# Echdc2 Enoyl-CoA hydratase domain-containing protein 2, mitochondrial, Mus musculus

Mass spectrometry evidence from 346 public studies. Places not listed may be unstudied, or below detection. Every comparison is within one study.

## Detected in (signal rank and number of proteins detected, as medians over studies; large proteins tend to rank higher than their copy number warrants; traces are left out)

  kidney tubules — no. 210 of 6100 (2 studies, 160 to 250)
  hepatocytes — no. 420 of 3600 (6 studies, 200 to 1200)
  kidney — no. 510 of 4800 (28 studies, middle half 430 to 810)
  reprogrammed hepatocytes — no. 470 of 3800 (1 study)
  liver — no. 640 of 4500 (96 studies, middle half 450 to 990)
  blastocyst — no. 620 of 4200 (5 studies, 180 to 740)
  pancreas — no. 860 of 7400 (2 studies, 810 to 900)
  adipose tissue — no. 880 of 6500 (1 study)
  kidney cortex — no. 440 of 1700 (1 study)
  left ventricle — no. 810 of 4800 (5 studies, 690 to 1300)
  right ventricle — no. 840 of 4800 (4 studies, 630 to 1300)
  primary hepatocytes — no. 900 of 4900 (2 studies, 670 to 1100)
  heart infarct border zone — no. 710 of 2900 (1 study)
  kidney (Mus musculus with Mouse kidney parvovirus) — no. 670 of 2100 (1 study)
  gonadal adipose tissue — no. 1200 of 6400 (1 study)
  skeletal muscle fibers — no. 700 of 1800 (1 study)
  muscle — no. 970 of 3500 (1 study)
  type II pneumocytes — no. 670 of 1600 (1 study)
  ovary — no. 1500 of 7900 (1 study)
  MEF cells — no. 1300 of 5100 (1 study)
  tibialis anterior muscle — no. 930 of 2800 (1 study)
  Y1 cells — no. 1000 of 3400 (1 study)
  right atrium — no. 1300 of 5500 (2 studies, 700 to 2000)
  heart left ventricle — no. 1000 of 3200 (6 studies, 670 to 2100)
  heart — no. 1100 of 3400 (33 studies, middle half 720 to 1400)
  gastric epithelial cells — no. 1300 of 4400 (1 study)
  brown adipose tissue — no. 1300 of 4600 (9 studies, middle half 1100 to 2000)
  cardiomyocytes — no. 1500 of 5800 (2 studies)
  subcutaneous adipose tissue — no. 1600 of 6200 (2 studies, 1300 to 1800)
  dorsal root ganglion — no. 1900 of 8800 (2 studies, 1100 to 2600)
  left atrium — no. 1500 of 5300 (2 studies, 700 to 2300)
  stomach — no. 1800 of 7700 (3 studies, 870 to 2400)
  glomerulus — no. 1400 of 4200 (5 studies, 880 to 2900)
  mIMCD-3 cells — no. 1600 of 5100 (2 studies, 880 to 2300)
  3T3-L1 adipocytes — no. 1300 of 3000 (1 study)
  subcutaneous white adipose tissue — no. 1800 of 6100 (3 studies, 1300 to 1900)
  epididymal white adipose tissue — no. 1900 of 6200 (3 studies, 1500 to 3200)
  astrocytes — no. 2000 of 6800 (2 studies, 1900 to 2100)
  renal proximal tubule cells — no. 1100 of 2000 (1 study)
  C2C12 cells — no. 2100 of 7200 (1 study)
  soleus muscle — no. 1800 of 5000 (3 studies, 730 to 3300)
  GT1-7 cells — no. 1700 of 4200 (1 study)
  iKras PDAC cells — no. 1900 of 5100 (1 study)
  primary neurons — no. 2500 of 9200 (1 study)
  LM3 cells — no. 2000 of 5800 (1 study)
  visceral adipose tissue — no. 2100 of 6300 (2 studies, 2000 to 2200)
  lung fibroblasts — no. 2300 of 7100 (1 study)
  pancreatic islets — no. 2300 of 7200 (4 studies, 1100 to 4100)
  kidney glomerulus — no. 2600 of 8800 (1 study)
  sperm — no. 1900 of 4600 (2 studies, 1200 to 2600)
  small intestine epithelium — no. 2000 of 4900 (1 study)
  embryonic stem cells — no. 2200 of 5300 (19 studies, middle half 1600 to 2400)
  small intestine — no. 2500 of 6900 (1 study)
  gastruloids — no. 2200 of 5000 (1 study)
  midbrain — no. 2200 of 5100 (1 study)
  CGR8 cells — no. 2400 of 6000 (1 study)
  C2C12 myotubes — no. 2300 of 5300 (2 studies, 1200 to 3500)
  morula — no. 1800 of 3300 (3 studies, 960 to 2000)
  thoracic aorta — no. 2900 of 7900 (1 study)
  KP-1 cells — no. 2000 of 3600 (1 study)
  fibroblasts — no. 2700 of 6400 (2 studies, 1700 to 3600)
  gonadal white adipocytes — no. 3000 of 7600 (1 study)
  intestine — no. 3100 of 7800 (2 studies, 2900 to 3200)
  pancreatic epithelial cells — no. 2600 of 5400 (1 study)
  hepatoma cells — no. 3300 of 8600 (1 study)
  hippocampus — no. 3000 of 7000 (4 studies, 2600 to 4000)
  granulosa cells — no. 2000 of 3200 (1 study)
  lung — no. 2900 of 6300 (13 studies, middle half 2400 to 3100)
  NCU10K cells — no. 2200 of 3600 (1 study)
  cortex — no. 3000 of 6700 (1 study)
  aorta — no. 2500 of 4400 (3 studies, 2400 to 3200)
  intestinal epithelial cells — no. 3200 of 7300 (1 study)
  brain — no. 2900 of 5800 (10 studies, middle half 2000 to 5000)
  KPK cells — no. 2300 of 3700 (1 study)
  microglia — no. 3100 of 6700 (2 studies, 1600 to 4600)
  calvarial osteoblasts — no. 2700 of 4800 (1 study)
  embryonic fibroblasts — no. 3200 of 6700 (11 studies, middle half 2400 to 3800)
  colon — no. 3200 of 6800 (2 studies, 2400 to 4100)
  intestinal organoids — no. 2700 of 4600 (3 studies, 1700 to 3200)
  glomeruli — no. 4000 of 9700 (1 study)
  Hepa 1-6 cells — no. 3200 of 6100 (2 studies, 2600 to 3700)
  pancreatic cancer organoids — no. 2900 of 5100 (1 study)
  large intestine — no. 3500 of 7300 (1 study)
  spinal cord — no. 3400 of 6900 (1 study)
  BV-2 cells — no. 3800 of 8100 (1 study)
  pluripotent stem cells — no. 3600 of 7000 (1 study)
  dentate gyrus — no. 3000 of 4700 (1 study)
  skeletal muscle — no. 2800 of 4200 (4 studies, 1700 to 5400)
  kidney medullary cells — no. 2900 of 4200 (1 study)
  proximal colon — no. 3500 of 5900 (1 study)
  MH22a cells — no. 3600 of 6300 (1 study)
  ileum — no. 3500 of 6100 (1 study)
  MIN6 cells — no. 4100 of 8300 (1 study)
  spinal cord macrophages — no. 4200 of 8400 (1 study)
  round spermatids — no. 3900 of 7000 (1 study)
  lung tumor — no. 3500 of 5500 (1 study)
  forearm bone — no. 3700 of 6400 (1 study)
  immortalized bone marrow-derived macrophages — no. 3700 of 6300 (1 study)
  colon epithelial cells — no. 3600 of 5800 (2 studies, 2900 to 4300)
  distal colon — no. 3700 of 6000 (1 study)
  BMA3.1A7 cells — no. 3600 of 5500 (1 study)
  brain endothelial cells — no. 3600 of 5500 (1 study)
  embryo — no. 3800 of 5700 (1 study)
  colon epithelium (Mus musculus with Citrobacter rodentium) — no. 4000 of 6300 (1 study)
  spleen — no. 4800 of 8500 (4 studies, 830 to 5300)
  striatum — no. 4400 of 7000 (2 studies, 2900 to 5800)
  liver sinusoidal endothelial cells — no. 4200 of 6500 (1 study)
  forebrain — no. 4900 of 7600 (1 study)
  spermatocytes — no. 4800 of 7000 (1 study)
  testis — no. 5500 of 8400 (3 studies, 4600 to 6200)

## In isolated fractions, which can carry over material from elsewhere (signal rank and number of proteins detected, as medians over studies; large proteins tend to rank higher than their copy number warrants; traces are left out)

  kidney tubular epithelial cells, mitochondria — no. 160 of 1400 (1 study)
  kidney, mitochondria — no. 170 of 1100 (2 studies, 140 to 190)
  brown adipocytes, mitochondria — no. 300 of 3200 (1 study)
  liver, mitochondria — no. 300 of 1600 (9 studies, middle half 260 to 420)
  kidney, nuclear extract — no. 620 of 7200 (1 study)
  liver, membranes — no. 440 of 3500 (1 study)
  embryonic stem cells, nucleus — no. 650 of 4200 (1 study)
  liver, cytoplasm — no. 870 of 6600 (1 study)
  heart, mitochondria — no. 380 of 1300 (5 studies, 160 to 470)
  kidney, extracted fraction — no. 580 of 2300 (1 study)
  liver, extracellular matrix — no. 650 of 2800 (1 study)
  liver, nuclear extract — no. 1200 of 6500 (1 study)
  brown adipose tissue, mitochondria — no. 1200 of 4300 (1 study)

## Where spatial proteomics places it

  mitochondrion — liver, E14TG2a cells

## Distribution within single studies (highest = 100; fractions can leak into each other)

  liver mitochondria 100, kidney mitochondria 91, heart mitochondria 32, brown adipose tissue mitochondria 13
  right ventricle 100, left ventricle 92, right atrium 43, left atrium 30
  kidney 100, liver 63, brain 9
  kidney 100, lung 1
  blastocyst 100, morula 31, 8-cell embryo 7, 4-cell embryo 5, down to MII oocytes 1
  BV-2 cells 100, microglia 1
  kidney 100, liver 66, brain 16
  heart 100, kidney 69, liver 60, gonadal adipose tissue 25, down to brain 2
  dorsal spinal cord 100, dorsal root ganglion 36, sciatic nerve 2, paw skin 2
  fractions of 4T1 cells: blebbisomes 100, motile vesicles 60, 2800 g pellet 33, large extracellular vesicles 13, down to small extracellular vesicles 1

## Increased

  blastocyst vs full-grown oocyte [blastocysts from C57BL/6J female x PWK/PhJ male mice, cultured in vitro from 8-cell embryos vs full-grown oocytes of C57BL/6J female mice]: quantified only in Blastocyst (n=2)
  Zbed6 knockout vs wild type [C2C12 mouse myoblast cells]: 2-fold
  Igf2 GGCT motif deletion vs wild type [C2C12 mouse myoblast cell lysates]: 1.9-fold
  ZNG1 mutant vs wild type, both with Beng50 [cultured mouse cells with mutant ZNG1 vs cultured mouse cells with wild-type ZNG1]: 1.6-fold (n=4)
  CYLD-deficient vs wild-type, day 3 of reprogramming [mouse embryonic fibroblasts and early iPSC colonies during reprogramming with Yamanaka factors]: 1.6-fold (n=3)
  day 3 vs day 0 of reprogramming, wild-type [mouse embryonic fibroblasts and early iPSC colonies during reprogramming with Yamanaka factors]: 2.6-fold (n=3)
  Clpp knockout plus Lonp1 knockdown vs control [immortalized mouse embryonic fibroblasts]: quantified only in CLPP KO + LONP1 KD (n=3)
  Lonp1 siRNA knockdown vs non-targeting siRNA, both in Clpp knockout cells [immortalized mouse embryonic fibroblasts]: quantified only in CLPP KO + LONP1 KD (n=3)
  2i + LIF medium vs serum + LIF medium [46C mouse embryonic stem cells]: 2.2-fold (n=2)
  Lsd1 knockout vs wild type [mouse CCE embryonic stem cells]: 1.6-fold (n=4)
  Ant1 knockout vs wild type [hearts of C57BL/6J mice]: 5.2-fold (n=3)
  differentiated enterocyte-like state (Wnt inhibition with IWP-2) vs crypt-like state (Wnt stimulation with CHIR99021) [mini-gut organoids grown from mouse Lgr5+ intestinal stem cells in Matrigel]: 2.5-fold (n=3)
  differentiated (Wnt inhibition, IWP-2) vs crypt-like (Wnt stimulation, CHIR99021) [mini-gut organoids grown in Matrigel from mouse Lgr5+ intestinal stem cells]: 2.2-fold (n=3)
  4 weeks vs 1 week of age [kidney of C57BL/6J mice]: 5.3-fold (n=10)
  DEN-induced tumor vs saline-treated liver [mitochondria isolated from liver of adult C3H/HeJ mice]: 1.6-fold (n=8)
  Apc/Smad4 intestinal cancer cachexia vs wild-type littermates, females [liver of C57BL/6N-background mice]: 1.4-fold (n=2)
  NPLC0393 vs no NPLC0393, both with CCl4 [liver of male C57BL/6 mice]: 1.3-fold (n=3)
  IMT vs vehicle, both on a chow diet [liver tissue of adult male C57BL/6N mice on a chow diet]: 1.6-fold (n=3)
  IMT vs vehicle, both on a high-fat diet [liver tissue of adult male C57BL/6N mice on a high-fat diet]: 1.5-fold (n=3)
  IMT vs vehicle, both on a chow diet [ultrapure mitochondria isolated from liver of adult male C57BL/6N mice on a chow diet]: 1.5-fold (n=3)
  liver-specific Lonp1 knockout vs wild type [liver of mice]: 1.7-fold (n=3)
  morula vs 8-cell embryo [mouse oocytes and preimplantation embryos]: 4.2-fold (n=3)
  early diplotene vs late pachytene spermatocytes [sorted male germ cells from mouse testis]: 7-fold (n=3)
  cold (5 °C) vs thermoneutral (30 °C), 3 weeks [subcutaneous white adipose tissue of male C57BL/6J mice]: 2-fold (n=5)

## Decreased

  germline Ucp1 knockout vs wild type [brown adipose tissue of adult mice]: 1.7-fold (n=8)
  high-fat diet vs normal chow diet [interscapular brown adipose tissue of mice]: 1.5-fold (n=4)
  12 weeks high-fat diet vs chow diet, in wild type [brown adipose tissue of mice]: 1.4-fold (n=4)
  Acly shRNA knockdown vs control [mouse C3H10T1/2 cells]: 1.8-fold (n=3)
  C. rodentium-attached vs non-attached cells, wild-type infection at 6 dpi [EpCAM+ colonic epithelial cells sorted from distal colon of C57BL/6 mice]: 1.4-fold (n=3)
  48 h of epiblast-like cell induction vs untreated [mouse embryonic stem cells (E14TG2a) differentiated towards epiblast-like cells]: 1.9-fold (n=4)
  72 h of epiblast-like cell induction vs untreated [mouse embryonic stem cells (E14TG2a) differentiated towards epiblast-like cells]: 2.5-fold (n=4)
  epiblast-like stem cells (72 h) vs 2iL ground state [mouse E14Tg2a embryonic stem cells]: 3.9-fold (n=3)
  2iL to serum/LIF for 1 day vs 2iL [mouse E14Tg2a embryonic stem cells]: 1.6-fold (n=3)
  2iL to serum/LIF for 3 days vs 2iL [mouse E14Tg2a embryonic stem cells]: 3.3-fold (n=3)
  2iL to serum/LIF for 7 days vs 2iL [mouse E14Tg2a embryonic stem cells]: 2.1-fold (n=3)
  XO vs XX wild type [female 1.8 XX mouse embryonic stem cells]: 1.6-fold (n=6)
  wild-type LSD1 rescue vs Lsd1 knockout [mouse CCE embryonic stem cells]: 1.5-fold (n=4)
  catalytic-mutant LSD1 (A540E/K662A) rescue vs Lsd1 knockout [mouse CCE embryonic stem cells]: 1.4-fold (n=4)
  epiblast-like cells (48 h differentiation) vs naive embryonic stem cells, both wild type [epiblast-like cells differentiated for 48 h from mouse J1 embryonic stem cells vs naive mouse J1 embryonic stem cells cultured in 2i/LIF]: 3.2-fold (n=3)
  8 weeks high-fat diet vs 8 weeks regular chow [epididymal visceral white adipose tissue of mice]: 7.9-fold (n=5)
  4 weeks high-fat diet then 4 weeks chow vs 8 weeks regular chow [epididymal visceral white adipose tissue of mice]: 4.3-fold (n=5)
  48 h vs 0 h [mouse embryonic stem cell-derived gastruloids]: 2.2-fold (n=3)
  72 h vs 0 h [mouse embryonic stem cell-derived gastruloids]: 1.6-fold (n=3)
  96 h vs 0 h [mouse embryonic stem cell-derived gastruloids]: 1.5-fold (n=3)
  120 h vs 0 h [mouse embryonic stem cell-derived gastruloids]: 2.3-fold (n=3)
  heterozygous Chchd10 mutant knock-in vs wild type [heart tissue of mice]: 1.4-fold (n=4)
  Mterf4 knockout vs control [Percoll-purified mitochondria from hearts of mice]: 1.8-fold (n=4)
  Lrpprc knockout vs control [Percoll-purified mitochondria from hearts of mice]: 1.9-fold (n=3)
  high-fat diet-induced obesity vs chow-fed control [inguinal white adipose tissue of adult male C57BL/6J mice]: 2.2-fold (n=5)
  unilateral ureteral obstruction vs sham operation [kidney of adult mice]: 7.3-fold (n=5)
  high-fat diet, L-NAME and chronic hypoxia vs standard chow diet [left ventricle of adult mice]: 1.7-fold (n=5)
  chronic hypoxia added to high-fat diet and L-NAME vs high-fat diet and L-NAME alone [left ventricle of adult mice]: 1.5-fold (n=5)
  Neisseria OMVs (50 µg/mL, 24 h) vs PBS [mouse macrophages in culture]: 2.9-fold (n=3)
  beta-cell Vps41 knockout vs floxed control [pancreatic islets of female mice]: 1.7-fold (n=3)
  Pkp2 conditional knockout vs control [right ventricle of mice]: 2.1-fold (n=5)
  high-fat diet, L-NAME and chronic hypoxia vs standard chow diet [right ventricle of adult mice]: 2.2-fold (n=4)
  chronic hypoxia vs standard chow diet (normoxia) [right ventricle of adult mice]: 1.6-fold (n=4)
  chronic hypoxia added to high-fat diet and L-NAME vs high-fat diet and L-NAME alone [right ventricle of adult mice]: 1.7-fold (n=5)
  high-fat diet in low responders vs control diet [visceral white adipose tissue of adult male C57BL/6 mice]: 1.8-fold (n=6)

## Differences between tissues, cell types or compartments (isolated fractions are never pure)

  MoVes vs small EVs [extracellular vesicles from mouse 4T1 breast cancer cells]: 47-fold higher (n=3)
  MoVes vs large EVs [extracellular vesicles from mouse 4T1 breast cancer cells]: 4-fold higher (n=3)
  dorsal spinal cord vs dorsal root ganglia [Mus musculus]: 2.8-fold higher (n=6)
  BFP-positive vs reporter-negative cells [FACS-sorted cells from mouse embryonic stem cell-derived gastruloids]: 2.5-fold higher (n=3)
  GFP-positive vs reporter-negative cells [FACS-sorted cells from mouse embryonic stem cell-derived gastruloids]: 1.6-fold higher (n=3)
  heart vs brown adipose tissue [Mus musculus mitochondria]: 2.6-fold higher (n=5)
  heart vs skeletal muscle mitochondria, fed [Mus musculus mitochondria]: 11-fold higher (n=5)
  kidney vs brain [Mus musculus]: 11-fold higher (n=2)
  kidney vs brain [Mus musculus]: 6.3-fold higher (n=2)
  kidney vs liver, ZT4 [Mus musculus nuclear extract]: 2.5-fold higher (n=3)
  kidney vs liver, ZT7 [Mus musculus nuclear extract]: 2-fold higher (n=3)
  kidney vs liver, ZT10 [Mus musculus nuclear extract]: 1.8-fold higher (n=3)
  left atrium vs left ventricle [heart tissue of mice]: 3-fold lower (n=3)
  liver vs heart [Mus musculus mitochondria]: 3.2-fold higher (n=5)
  liver vs brain [Mus musculus]: 7-fold higher (n=2)
  liver vs brain [Mus musculus]: 4.2-fold higher (n=2)
  lung vs kidney [Mus musculus]: 100-fold lower (n=3)
  lung vs liver, ZT7 [Mus musculus nuclear extract]: 3.7-fold lower (n=3)
  lung vs liver, ZT10 [Mus musculus nuclear extract]: 4.2-fold lower (n=3)
  right atrium vs right ventricle [heart tissue of mice]: 2.3-fold lower (n=3)

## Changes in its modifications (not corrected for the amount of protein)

  S158 phosphorylation (Q3TLP5): JAK2 V617F vs wild-type JAK2, both untreated [mouse Ba/F3 pro-B cells expressing JAK2]: quantified only in V617F untreated (n=4)